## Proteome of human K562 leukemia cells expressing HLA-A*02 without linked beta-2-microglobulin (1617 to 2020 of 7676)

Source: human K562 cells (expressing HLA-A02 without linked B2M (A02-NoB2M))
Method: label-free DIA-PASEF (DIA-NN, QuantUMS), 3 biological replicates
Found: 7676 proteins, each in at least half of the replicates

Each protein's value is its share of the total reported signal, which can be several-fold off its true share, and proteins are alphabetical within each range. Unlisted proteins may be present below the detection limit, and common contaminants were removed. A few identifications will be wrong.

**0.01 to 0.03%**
gene_name	description
ABCB6	ATP-binding cassette sub-family B member 6
ACADS	Short-chain specific acyl-CoA dehydrogenase, mitochondrial
ACBD6	Acyl-CoA-binding domain-containing protein 6
ACO1	Cytoplasmic aconitate hydratase
ACOT9	Acyl-coenzyme A thioesterase 9, mitochondrial
ACSL4	Long-chain-fatty-acid--CoA ligase 4
ACSS2	Acetyl-coenzyme A synthetase, cytoplasmic
ADD1	Alpha-adducin
AGPS	Alkyldihydroxyacetonephosphate synthase, peroxisomal
AIP	AH receptor-interacting protein
AK1	Adenylate kinase isoenzyme 1
ALDH1B1	Aldehyde dehydrogenase X, mitochondrial
AP3B1	AP-3 complex subunit beta-1
APOO	MICOS complex subunit MIC26
ARAP1	Arf-GAP with Rho-GAP domain, ANK repeat and PH domain-containing protein 1
ARGLU1	Arginine and glutamate-rich protein 1
ARHGAP4	Rho GTPase-activating protein 4
ARHGEF1	Rho guanine nucleotide exchange factor 1
ARID3A	AT-rich interactive domain-containing protein 3A
ARL3	ADP-ribosylation factor-like protein 3
ARMC10	Armadillo repeat-containing protein 10
ARMT1	Damage-control phosphatase ARMT1
ASF1A	Histone chaperone ASF1A
ASH2L	Set1/Ash2 histone methyltransferase complex subunit ASH2
ASL	Argininosuccinate lyase
ATP6AP1	V-type proton ATPase subunit S1
ATP6V0A1	V-type proton ATPase 116 kDa subunit a 1
ATP6V0A2	V-type proton ATPase 116 kDa subunit a 2
ATP6V1D	V-type proton ATPase subunit D
BCL2L1	Bcl-2-like protein 1
BCL2L13	Bcl-2-like protein 13
BET1	BET1 homolog
BOP1	Ribosome biogenesis protein BOP1
BUD13	BUD13 homolog
CAPN2	Calpain-2 catalytic subunit
CASP3	Caspase-3
CCAR1	Cell division cycle and apoptosis regulator protein 1
CD2BP2	CD2 antigen cytoplasmic tail-binding protein 2
CDC45	Cell division control protein 45 homolog
CDK11B	Cyclin-dependent kinase 11B
CHAF1B	Chromatin assembly factor 1 subunit B
CHMP5	Charged multivesicular body protein 5
CLPP	ATP-dependent Clp protease proteolytic subunit, mitochondrial
CMIP	C-Maf-inducing protein
CNOT8	CCR4-NOT transcription complex subunit 8
COASY	Bifunctional coenzyme A synthase
COLGALT1	Procollagen galactosyltransferase 1
COPG1	Coatomer subunit gamma-1
COPS3	COP9 signalosome complex subunit 3
COPS5	COP9 signalosome complex subunit 5
COPS6	COP9 signalosome complex subunit 6
COPS8	COP9 signalosome complex subunit 8
COTL1	Coactosin-like protein
COX6C	Cytochrome c oxidase subunit 6C
CPPED1	Serine/threonine-protein phosphatase CPPED1
CSNK1D	Casein kinase I isoform delta
CTBP1	C-terminal-binding protein 1
CUL1	Cullin-1
CYFIP1	Cytoplasmic FMR1-interacting protein 1
DBN1	Drebrin
DCAF7	DDB1- and CUL4-associated factor 7
DCAF8	DDB1- and CUL4-associated factor 8
DCXR	L-xylulose reductase
DDRGK1	DDRGK domain-containing protein 1
DDX20	Probable ATP-dependent RNA helicase DDX20
DDX46	Probable ATP-dependent RNA helicase DDX46
DFFA	DNA fragmentation factor subunit alpha
DHX8	ATP-dependent RNA helicase DHX8
DNAAF5	Dynein axonemal assembly factor 5
DNASE2	Deoxyribonuclease-2-alpha
DNM1L	Dynamin-1-like protein
DNPEP	Aspartyl aminopeptidase
DPM3	Dolichol-phosphate mannosyltransferase subunit 3
DRAP1	Dr1-associated corepressor
EHMT1	Histone-lysine N-methyltransferase EHMT1
EIF1B	Eukaryotic translation initiation factor 1b
EIF2B4	Translation initiation factor eIF2B subunit delta
EIF2D	Eukaryotic translation initiation factor 2D
EIF3H	Eukaryotic translation initiation factor 3 subunit H
EMC2	ER membrane protein complex subunit 2
EMC3	ER membrane protein complex subunit 3
EMG1	Ribosomal RNA small subunit methyltransferase NEP1
EPN1	Epsin-1
ERP44	Endoplasmic reticulum resident protein 44
EXOSC10	Exosome complex component 10
EXOSC2	Exosome complex component RRP4
EXOSC6	Exosome complex component MTR3
F11R	Junctional adhesion molecule A
FAM118A	Protein FAM118A
FAM50A	Protein FAM50A
FAM83A	Protein FAM83A
FAM83H	Protein FAM83H
FAM98A	Protein FAM98A
FASTKD2	FAST kinase domain-containing protein 2, mitochondrial
FIP1L1	Pre-mRNA 3'-end-processing factor FIP1
FIS1	Mitochondrial fission 1 protein
FLNB	Filamin-B
FTSJ3	pre-rRNA 2'-O-ribose RNA methyltransferase FTSJ3
FXR1	RNA-binding protein FXR1
GDI1	Rab GDP dissociation inhibitor alpha
GEMIN5	Gem-associated protein 5
GLRX5	Glutaredoxin-related protein 5, mitochondrial
GNB2	Guanine nucleotide-binding protein G(I)/G(S)/G(T) subunit beta-2
GNL3	Guanine nucleotide-binding protein-like 3
GNPDA1	Glucosamine-6-phosphate deaminase 1
GPKOW	G-patch domain and KOW motifs-containing protein
HELZ	Probable helicase with zinc finger domain
HEMGN	Hemogen
HGH1	Protein HGH1 homolog
HIBCH	3-hydroxyisobutyryl-CoA hydrolase, mitochondrial
HIC2	Hypermethylated in cancer 2 protein
HMGCL	Hydroxymethylglutaryl-CoA lyase, mitochondrial
HSDL1	Inactive hydroxysteroid dehydrogenase-like protein 1
ICAM1	Intercellular adhesion molecule 1
IDE	Insulin-degrading enzyme
IK	Protein Red
IMP3	U3 small nucleolar ribonucleoprotein protein IMP3
IMPA1	Inositol monophosphatase 1
IQGAP2	Ras GTPase-activating-like protein IQGAP2
IRF3	Interferon regulatory factor 3
KCTD5	BTB/POZ domain-containing protein KCTD5
KDM1A	Lysine-specific histone demethylase 1A
KGD4	Alpha-ketoglutarate dehydrogenase component 4
KIF11	Kinesin-like protein KIF11
KIF2A	Kinesin-like protein KIF2A
KPNA6	Importin subunit alpha-7
LACTB2	Endoribonuclease LACTB2
LAMTOR2	Ragulator complex protein LAMTOR2
LIG3	DNA ligase 3
LRRC40	Leucine-rich repeat-containing protein 40
LRWD1	Leucine-rich repeat and WD repeat-containing protein 1
LSM14A	Protein LSM14 homolog A
MACROD1	ADP-ribose glycohydrolase MACROD1
MAGED2	Melanoma-associated antigen D2
MAIP1	m-AAA protease-interacting protein 1, mitochondrial
MAP2K1	Dual specificity mitogen-activated protein kinase kinase 1
MAP2K2	Dual specificity mitogen-activated protein kinase kinase 2
MAPRE2	Microtubule-associated protein RP/EB family member 2
MAVS	Mitochondrial antiviral-signaling protein
MED22	Mediator of RNA polymerase II transcription subunit 22
MESD	LRP chaperone MESD
MGST1	Microsomal glutathione S-transferase 1
MIA3	Transport and Golgi organization protein 1 homolog
MICOS13	MICOS complex subunit MIC13
MKI67	Proliferation marker protein Ki-67
MPHOSPH10	U3 small nucleolar ribonucleoprotein protein MPP10
MRPL1	Large ribosomal subunit protein uL1m
MRPL11	Large ribosomal subunit protein uL11m
MRPL16	Large ribosomal subunit protein uL16m
MRPL24	Large ribosomal subunit protein uL24m
MRPL55	Large ribosomal subunit protein mL55
MRPS15	Small ribosomal subunit protein uS15m
MRPS16	Small ribosomal subunit protein bS16m
MRPS17	Small ribosomal subunit protein uS17m
MRPS18B	Small ribosomal subunit protein mS40
MRPS28	Small ribosomal subunit protein bS1m
MRPS35	Small ribosomal subunit protein mS35
MT-ATP6	ATP synthase F(0) complex subunit a
MT-ND4	NADH-ubiquinone oxidoreductase chain 4
MTCH1	Mitochondrial carrier homolog 1
MTHFD2	Bifunctional methylenetetrahydrofolate dehydrogenase/cyclohydrolase, mitochondrial
MTX1	Metaxin-1
MTX2	Metaxin-2
NAA25	N-alpha-acetyltransferase 25, NatB auxiliary subunit
NCAPD2	Condensin complex subunit 1
NCBP2	Nuclear cap-binding protein subunit 2
NCKAP1	Nck-associated protein 1
NCLN	BOS complex subunit NCLN
NCSTN	Nicastrin
NDUFAF3	NADH dehydrogenase [ubiquinone] 1 alpha subcomplex assembly factor 3
NDUFB4	NADH dehydrogenase [ubiquinone] 1 beta subcomplex subunit 4
NDUFB6	NADH dehydrogenase [ubiquinone] 1 beta subcomplex subunit 6
NDUFS7	NADH dehydrogenase [ubiquinone] iron-sulfur protein 7, mitochondrial
NELFB	Negative elongation factor B
NFU1	NFU1 iron-sulfur cluster scaffold homolog, mitochondrial
NOC2L	Nucleolar complex protein 2 homolog
NOC3L	Nucleolar complex protein 3 homolog
NOL6	Nucleolar protein 6
NOP10	H/ACA ribonucleoprotein complex subunit 3
NPM3	Nucleoplasmin-3
NSF	Vesicle-fusing ATPase
NUBP2	Cytosolic Fe-S cluster assembly factor NUBP2
NUP160	Nuclear pore complex protein Nup160
NUP35	Nucleoporin NUP35
NUP85	Nuclear pore complex protein Nup85
OGDH	2-oxoglutarate dehydrogenase complex component E1
OSBP	Oxysterol-binding protein 1
PAAF1	Proteasomal ATPase-associated factor 1
PAIP1	Polyadenylate-binding protein-interacting protein 1
PDS5B	Sister chromatid cohesion protein PDS5 homolog B
PES1	Pescadillo homolog
PEX14	Peroxisomal membrane protein PEX14
PGM2	Phosphopentomutase
PIP4K2A	Phosphatidylinositol 5-phosphate 4-kinase type-2 alpha
PKLR	Pyruvate kinase PKLR
PLS1	Plastin-1
PMPCA	Mitochondrial-processing peptidase subunit alpha
PMPCB	Mitochondrial-processing peptidase subunit beta
PNO1	RNA-binding protein PNO1
PNPT1	Polyribonucleotide nucleotidyltransferase 1, mitochondrial
POFUT1	GDP-fucose protein O-fucosyltransferase 1
POLD1	DNA polymerase delta catalytic subunit
POR	NADPH--cytochrome P450 reductase
PPP1R14A	Protein phosphatase 1 regulatory subunit 14A
PPP1R14B	Protein phosphatase 1 regulatory subunit 14B
PPP2R5C	Serine/threonine-protein phosphatase 2A 56 kDa regulatory subunit gamma isoform
PRKAB1	5'-AMP-activated protein kinase subunit beta-1
PRKAR1A	cAMP-dependent protein kinase type I-alpha regulatory subunit
PRKAR2A	cAMP-dependent protein kinase type II-alpha regulatory subunit
PRKRA	Interferon-inducible double-stranded RNA-dependent protein kinase activator A
PRPF38B	Pre-mRNA-splicing factor 38B
PRPF4	U4/U6 small nuclear ribonucleoprotein Prp4
PRPSAP2	Phosphoribosyl pyrophosphate synthase-associated protein 2
PRRC2A	Protein PRRC2A
PSMD9	26S proteasome non-ATPase regulatory subunit 9
PURA	Transcriptional activator protein Pur-alpha
RAB21	Ras-related protein Rab-21
RAB5B	Ras-related protein Rab-5B
RAB8A	Ras-related protein Rab-8A
RAD21	Double-strand-break repair protein rad21 homolog
RAD23A	UV excision repair protein RAD23 homolog A
RANBP3	Ran-binding protein 3
RCN2	Reticulocalbin-2
RENBP	N-acylglucosamine 2-epimerase
RFC3	Replication factor C subunit 3
RHEB	GTP-binding protein Rheb
RIOK2	Serine/threonine-protein kinase RIO2
RMDN3	Regulator of microtubule dynamics protein 3
RPL26L1	Ribosomal protein uL24-like
RRP9	U3 small nucleolar RNA-interacting protein 2
RTCA	RNA 3'-terminal phosphate cyclase
RTN4IP1	NAD(P)H oxidoreductase RTN4IP1, mitochondrial
S100P	Protein S100-P
SAP18	Histone deacetylase complex subunit SAP18
SART1	U4/U6.U5 tri-snRNP-associated protein 1
SART3	Spliceosome associated factor 3, U4/U6 recycling protein
SCYL2	SCY1-like protein 2
SEH1L	Nucleoporin SEH1
SELENBP1	Methanethiol oxidase
SEPTIN8	Septin-8
SLC16A1	Monocarboxylate transporter 1
SLC25A21	Mitochondrial 2-oxodicarboxylate carrier
SLX9	Ribosome biogenesis protein SLX9 homolog
SMAP	Small acidic protein
SMARCD2	SWI/SNF-related matrix-associated actin-dependent regulator of chromatin subfamily D member 2
SMC3	Structural maintenance of chromosomes protein 3
SMC4	Structural maintenance of chromosomes protein 4
SNX9	Sorting nexin-9
SPTAN1	Spectrin alpha chain, non-erythrocytic 1
SPTLC1	Serine palmitoyltransferase 1
SRSF11	Serine/arginine-rich splicing factor 11
STAT5B	Signal transducer and activator of transcription 5B
STX3	Syntaxin-3
STXBP2	Syntaxin-binding protein 2
STXBP3	Syntaxin-binding protein 3
SULT1A1	Sulfotransferase 1A1
SUMF2	Inactive C-alpha-formylglycine-generating enzyme 2
SYMPK	Symplekin
SYPL1	Synaptophysin-like protein 1
TAF15	TATA-binding protein-associated factor 2N
TAF9B	Transcription initiation factor TFIID subunit 9B
TBL2	Transducin beta-like protein 2
TCERG1	Transcription elongation regulator 1
THUMPD3	tRNA (guanine(6)-N(2))-methyltransferase THUMP3
TIAL1	Nucleolysin TIAR
TIMM23	Mitochondrial import inner membrane translocase subunit Tim23
TIMM8A	Mitochondrial import inner membrane translocase subunit Tim8 A
TKFC	Triokinase/FMN cyclase
TLE3	Transducin-like enhancer protein 3
TMA7	Translation machinery-associated protein 7
TMEM70	Transmembrane protein 70, mitochondrial
TMX2	Thioredoxin-related transmembrane protein 2
TNFRSF8	Tumor necrosis factor receptor superfamily member 8
TPP2	Tripeptidyl-peptidase 2
TPX2	Targeting protein for Xklp2
TRMT10C	tRNA methyltransferase 10 homolog C
TRMT6	tRNA (adenine(58)-N(1))-methyltransferase non-catalytic subunit TRM6
TSEN15	tRNA-splicing endonuclease subunit Sen15
TTC27	Tetratricopeptide repeat protein 27
TXNRD2	Thioredoxin reductase 2, mitochondrial
UBE2G2	Ubiquitin-conjugating enzyme E2 G2
USP15	Ubiquitin carboxyl-terminal hydrolase 15
VAMP7	Vesicle-associated membrane protein 7
VAPB	Vesicle-associated membrane protein-associated protein B/C
WDR12	Ribosome biogenesis protein WDR12
WDR4	tRNA (guanine-N(7)-)-methyltransferase non-catalytic subunit WDR4
WDR5	WD repeat-containing protein 5
YRDC	Threonylcarbamoyl-AMP synthase
YTHDF2	YTH domain-containing family protein 2
ZNF207	BUB3-interacting and GLEBS motif-containing protein ZNF207
ZNF326	DBIRD complex subunit ZNF326
ZPR1	Zinc finger protein ZPR1
ZRANB2	Zinc finger Ran-binding domain-containing protein 2

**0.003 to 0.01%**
gene_name	description
AARS2	Alanine--tRNA ligase, mitochondrial
ABCB10	ATP-binding cassette sub-family B member 10, mitochondrial
ADD3	Gamma-adducin
AFDN	Afadin
ALDH4A1	Delta-1-pyrroline-5-carboxylate dehydrogenase, mitochondrial
ALG3	Dol-P-Man:Man(5)GlcNAc(2)-PP-Dol alpha-1,3-mannosyltransferase
ARHGDIB	Rho GDP-dissociation inhibitor 2
ARPC5L	Actin-related protein 2/3 complex subunit 5-like protein
ATOX1	Copper transport protein ATOX1
ATP6V0D1	V-type proton ATPase subunit d 1
BAIAP2	BAR/IMD domain-containing adapter protein 2
BANP	Protein BANP
BMP2K	BMP-2-inducible protein kinase
BRAF	Serine/threonine-protein kinase B-raf
CBFB	Core-binding factor subunit beta
CDC73	Parafibromin
CDK5RAP3	CDK5 regulatory subunit-associated protein 3
CEBPZ	CCAAT/enhancer-binding protein zeta
CHCHD4	Mitochondrial intermembrane space import and assembly protein 40
CKS1B	Cyclin-dependent kinases regulatory subunit 1
CLINT1	Clathrin interactor 1
CLTB	Clathrin light chain B
COPE	Coatomer subunit epsilon
COPS7B	COP9 signalosome complex subunit 7b
CREG1	Protein CREG1
CT45A10	Cancer/testis antigen family 45 member A10
CTPS2	CTP synthase 2
CTSH	Pro-cathepsin H
CWC22	Pre-mRNA-splicing factor CWC22 homolog
DBNL	Drebrin-like protein
DERL1	Derlin-1
DHX16	Pre-mRNA-splicing factor ATP-dependent RNA helicase DHX16
DIS3	Exosome complex exonuclease RRP44
DLGAP5	Disks large-associated protein 5
DNAJC2	DnaJ homolog subfamily C member 2
EIF2B5	Translation initiation factor eIF2B subunit epsilon
EMC7	Endoplasmic reticulum membrane protein complex subunit 7
EXOSC7	Exosome complex component RRP42
EXOSC9	Exosome complex component RRP45
FAM136A	Protein FAM136A
FECH	Ferrochelatase, mitochondrial
GNL1	Guanine nucleotide-binding protein-like 1
GOLT1B	Vesicle transport protein GOT1B
GPD2	Glycerol-3-phosphate dehydrogenase, mitochondrial
GPS1	COP9 signalosome complex subunit 1
GRSF1	G-rich sequence factor 1
HEATR1	HEAT repeat-containing protein 1
HEXB	Beta-hexosaminidase subunit beta
HMGN5	High mobility group nucleosome-binding domain-containing protein 5
HSD17B11	Estradiol 17-beta-dehydrogenase 11
HSD17B12	Very-long-chain 3-oxoacyl-CoA reductase
HSP90AB4P	Putative heat shock protein HSP 90-beta 4
IGF2R	Cation-independent mannose-6-phosphate receptor
M6PR	Cation-dependent mannose-6-phosphate receptor
METTL13	eEF1A lysine and N-terminal methyltransferase
MTA1	Metastasis-associated protein MTA1
MVB12A	Multivesicular body subunit 12A
NECAP2	Adaptin ear-binding coat-associated protein 2
NOP16	Nucleolar protein 16
NPLOC4	Nuclear protein localization protein 4 homolog
NT5C3A	Cytosolic 5'-nucleotidase 3A
NUP133	Nuclear pore complex protein Nup133
NUP37	Nucleoporin Nup37
NVL	Nuclear valosin-containing protein-like
OARD1	ADP-ribose glycohydrolase OARD1
PCBD1	Pterin-4-alpha-carbinolamine dehydratase
PCYT2	Ethanolamine-phosphate cytidylyltransferase
PDCD11	Protein RRP5 homolog
PDCL3	Phosducin-like protein 3
PEA15	Astrocytic phosphoprotein PEA-15
PELP1	Proline-, glutamic acid- and leucine-rich protein 1
PIGS	GPI-anchor transamidase component PIGS
PLOD1	Procollagen-lysine,2-oxoglutarate 5-dioxygenase 1
POLR1C	DNA-directed RNA polymerases I and III subunit RPAC1
PPAN	Suppressor of SWI4 1 homolog
PQBP1	Polyglutamine-binding protein 1
PRMT9	Protein arginine N-methyltransferase 9
PRPF3	U4/U6 small nuclear ribonucleoprotein Prp3
PRRC1	Protein PRRC1
PSMF1	Proteasome inhibitor PI31 subunit
RCOR1	REST corepressor 1
RDH10	Retinol dehydrogenase 10
RMDN1	Regulator of microtubule dynamics protein 1
RPUSD2	Pseudouridylate synthase RPUSD2
RRM2	Ribonucleoside-diphosphate reductase subunit M2
RRP1	Ribosomal RNA processing protein 1 homolog A
RRS1	Ribosome biogenesis regulatory protein homolog
SCP2	Sterol carrier protein 2
SELENOH	Selenoprotein H
SKA3	Spindle and kinetochore-associated protein 3
SLC25A10	Mitochondrial dicarboxylate carrier
SLC25A22	Mitochondrial glutamate carrier 1
SMARCC2	SWI/SNF complex subunit SMARCC2
SRP54	Signal recognition particle subunit SRP54
STAT1	Signal transducer and activator of transcription 1-alpha/beta
STAT3	Signal transducer and activator of transcription 3
STAU1	Double-stranded RNA-binding protein Staufen homolog 1
TBCD	Tubulin-specific chaperone D
THOC1	THO complex subunit 1
TMED5	Transmembrane emp24 domain-containing protein 5
TMEM126A	Transmembrane protein 126A
TXN2	Thioredoxin, mitochondrial
UBE2Z	Ubiquitin-conjugating enzyme E2 Z
UBQLN1	Ubiquilin-1
URM1	Ubiquitin-related modifier 1
USP24	Ubiquitin carboxyl-terminal hydrolase 24
UTP4	U3 small nucleolar RNA-associated protein 4 homolog
UTP6	U3 small nucleolar RNA-associated protein 6 homolog
VMA12	Vacuolar ATPase assembly protein VMA12
WDR75	WD repeat-containing protein 75
ZMPSTE24	CAAX prenyl protease 1 homolog